**TMEM200A, Transmembrane protein 200A, Homo sapiens**

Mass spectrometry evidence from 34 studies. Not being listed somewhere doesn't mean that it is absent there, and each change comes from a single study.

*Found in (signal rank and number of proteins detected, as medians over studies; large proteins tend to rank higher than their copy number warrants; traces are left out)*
- Ewing sarcoma cells — no. 2900 of 7300 (1 study)
- iPSC-derived dopaminergic neurons — no. 3600 of 8800 (1 study)
- coronary artery smooth muscle cells — no. 2400 of 4000 (1 study)
- Tig120 fibroblasts — no. 2300 of 3500 (1 study)
- valve interstitial cells — no. 3600 of 7600 (1 study)
- bone marrow mesenchymal stem cells — no. 2700 of 4000 (1 study)
- TIG-3 cells — no. 3500 of 6700 (1 study)
- HT-1080 cells — no. 4200 of 8900 (1 study)
- cholangiocytes — no. 4200 of 7500 (1 study)
- IMR-90 cells — no. 4200 of 7500 (1 study)
- kidney tubular epithelial cells — no. 4900 of 9200 (1 study)
- 2-cell embryo — no. 4100 of 6100 (1 study)
- iPSC-derived neurons — no. 4700 of 7600 (2 studies, 4700 to 4800)
- hepatic stellate cells — no. 4400 of 6400 (1 study)
- skin fibroblasts — no. 4900 of 7300 (2 studies, 3600 to 6100)
- osteoblasts — no. 4800 of 7100 (1 study)
- iPSC-derived cardiomyocytes — no. 6600 of 11000 (1 study)
- 1321N1 cells — no. 6600 of 11000 (1 study)

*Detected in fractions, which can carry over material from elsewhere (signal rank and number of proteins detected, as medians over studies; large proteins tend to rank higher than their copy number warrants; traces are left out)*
- MRC-5 cells, membranes — no. 680 of 2800 (1 study)

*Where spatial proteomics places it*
- plasma membrane — U2OS cells, iNeurons

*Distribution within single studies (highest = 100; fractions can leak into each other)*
- fractions of trophectoderm stem cells: extracellular vesicles 100, nanovesicles 7, whole 4

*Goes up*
- normal human dermal fibroblasts cultured in vitro; conversion into adipocyte-like cells vs non-converted fibroblasts: 19× (n=6)
- H9 human embryonic stem cells differentiating into induced neurons by NGN2 induction; day 1 vs day 0 of neuronal differentiation: 2.7× (n=2)
- H9 human embryonic stem cells differentiating into induced neurons by NGN2 induction; day 2 vs day 0 of neuronal differentiation: 1.5× (n=2)
- H9 human embryonic stem cells differentiating into induced neurons by NGN2 induction; day 6 vs day 0 of neuronal differentiation: 1.7× (n=2)
- H9 human embryonic stem cells differentiating into induced neurons by NGN2 induction; day 10 vs day 0 of neuronal differentiation: 2.1× (n=2)
- H9 human embryonic stem cells differentiating into induced neurons by NGN2 induction; day 12 vs day 0 of neuronal differentiation: 2.8× (n=2)
- human iPSC-derived cells carrying doxycycline-inducible NGN2, cultured feeder-free; day 7 of neuronal induction vs undifferentiated iPSCs: 2.4× (n=3)
- human iPSC-derived cells carrying doxycycline-inducible NGN2, cultured feeder-free; day 14 of neuronal induction vs undifferentiated iPSCs: 4.2× (n=3)
- human KOLF2.1J iPSCs differentiated into neurons in culture; day 7 of neuronal differentiation vs undifferentiated iPSCs: 2.4× (n=5)
- human KOLF2.1J iPSCs differentiated into neurons in culture; day 10 of neuronal differentiation vs undifferentiated iPSCs: 1.7× (n=5)
- human KOLF2.1J iPSCs differentiated into neurons in culture; day 14 of neuronal differentiation vs undifferentiated iPSCs: 1.9× (n=5)
- human KOLF2.1J iPSCs differentiated into neurons in culture; day 21 of neuronal differentiation vs undifferentiated iPSCs: 2.7× (n=5)
- human KOLF2.1J iPSCs differentiated into neurons in culture; day 28 of neuronal differentiation vs undifferentiated iPSCs: 2.2× (n=5)
- human LX2 hepatic stellate cells; A-83-01 vs no inhibitor, both with TGFb: 2.1× (n=3)

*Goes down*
- proliferative early-passage human IMR90 lung fibroblasts; Inflachromene (5 days) vs untreated: 3× (n=3)
- proliferative early-passage human IMR90 lung fibroblasts; DMAG-17 (3 days) vs untreated: 3.9× (n=3)
- human LX2 hepatic stellate cells; 25% cell-free amniotic fluid vs serum-free medium alone: 2× (n=3)
- human LX2 hepatic stellate cells; TGFb vs serum-free medium alone: 1.6× (n=3)
- in vitro differentiated human SGBS adipocytes; 10 µM TCBPS vs DMSO (8 days): quantified only in DMSO 8 days (n=4)

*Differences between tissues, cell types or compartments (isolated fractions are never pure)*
- Homo sapiens cell surface; RS4;11 B-ALL cells vs EBV B lymphoblastoid cells: quantified only in EBV B cells (n=3)
- Homo sapiens trophectoderm stem cells; extracellular vesicles vs whole cell lysate: 28× higher (n=6)

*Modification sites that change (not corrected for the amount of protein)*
- S284 phosphorylation (Q86VY9): human cardiac myocytes (HCM) in culture; 10% serum (10 min) vs untreated: 3.9× lower (n=4)
- S326 phosphorylation (Q86VY9): human DLD-1 cells; 10% serum (10 min) vs untreated: 140× higher (n=4)
- S354 phosphorylation (Q86VY9): human DLD-1 cells; 10% serum (10 min) vs untreated: 4.1× lower (n=4)
- S354 phosphorylation (Q86VY9): human SW837 colorectal cancer cells; MRTX1257 (72 h) vs DMSO: 1.5× lower (n=4)
- S397 phosphorylation (Q86VY9): human ML-1 cells; 10% serum (10 min) vs untreated: 19× lower (n=4)
- S397 phosphorylation (Q86VY9): human pluripotent stem cells differentiating into cerebral organoids; 8 days vs 0 min of differentiation: 1.6× higher (n=4)
- S397 phosphorylation (Q86VY9): human SW837 colorectal cancer cells; MRTX1257 (72 h) vs DMSO: 2× lower (n=4)
- S418 phosphorylation (Q86VY9): human DLD-1 cells; 10% serum (10 min) vs untreated: 3.7× lower (n=4)